Felis catus FHL2, LIM zinc-binding domain-containing protein

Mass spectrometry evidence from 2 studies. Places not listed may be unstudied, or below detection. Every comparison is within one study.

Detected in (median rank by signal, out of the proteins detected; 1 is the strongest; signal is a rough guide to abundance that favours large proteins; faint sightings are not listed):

• heart; rank 67 of 530 (1 study)
• renal medulla; rank 780 of 2400 (1 study)
• renal cortex; rank 990 of 2600 (1 study)